dld-1 – Dihydrolipoyl dehydrogenase, mitochondrial in Caenorhabditis elegans [O17953]

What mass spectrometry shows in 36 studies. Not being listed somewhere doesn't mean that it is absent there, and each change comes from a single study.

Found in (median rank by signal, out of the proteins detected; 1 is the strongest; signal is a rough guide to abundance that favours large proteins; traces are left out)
  dauer larva  rank 53 of 3100 (1 study)
  larva  rank 74 of 3300 (1 study)
  whole body  rank 210 of 4700 (11 studies, middle half 140 to 250)
  whole animal  rank 210 of 4700 (4 studies, 120 to 360)
  whole organism  rank 230 of 3800 (7 studies, 190 to 470)
  L4 larva  rank 280 of 3800 (2 studies, 220 to 330)
  gravid adult  rank 270 of 3400 (1 study)
  intestine  rank 220 of 2100 (1 study)
  gonad  rank 250 of 2500 (1 study)
  young adult  rank 280 of 3000 (4 studies, 190 to 400)
  whole worm  rank 210 of 1400 (1 study)
  adult worm  rank 300 of 2100 (1 study)
  embryo  rank 360 of 1900 (1 study)
  whole body (Caenorhabditis elegans with Salmonella enterica)  rank 160 of 320 (1 study)
  germline  rank 270 of 720 (1 study)

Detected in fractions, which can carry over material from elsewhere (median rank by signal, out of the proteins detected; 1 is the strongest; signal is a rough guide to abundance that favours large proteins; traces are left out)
  whole-animal lysate, soluble fraction  rank 130 of 4000 (1 study)
  whole animal, insoluble fraction  rank 210 of 3900 (1 study)
  whole-animal lysate, insoluble fraction  rank 180 of 2700 (1 study)
  larva, soluble fraction  rank 150 of 790 (1 study)
  L4 larva, mitochondria  rank 570 of 5900 (1 study)
  whole animal, polysomes  rank 450 of 2900 (1 study)

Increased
  daf-2(e1370) vs wild type, both at day 15 of adulthood, in whole adult C. elegans worms: 2x (n=4)
  ncl-1 RNAi vs control RNAi at adult day 12, in whole adult Caenorhabditis elegans worms fed E. coli HT115: 1.6x (n=5)

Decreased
  day 6 vs day 0, wild type, in insoluble protein aggregates from Caenorhabditis elegans: 1.9x (n=3)
  day 15 vs day 1 of adulthood, wild type, in whole adult C. elegans worms: 1.8x (n=4)
  adult day 12 vs adult day 2, both control RNAi, in whole adult Caenorhabditis elegans worms fed E. coli HT115: 1.6x (n=5)

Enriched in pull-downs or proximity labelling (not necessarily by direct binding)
  anti-Lys48-linked polyubiquitin IP vs anti-FLAG control IP, in immunoprecipitates from wild-type Caenorhabditis elegans at day 5 of adulthood: 4.4x (n=3)

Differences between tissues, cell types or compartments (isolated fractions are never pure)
  gonad vs intestine, tissue pooled from five worms, in Caenorhabditis elegans: 2.5x lower (n=4)
  gonad vs intestine, in Caenorhabditis elegans: 2.6x lower (n=3)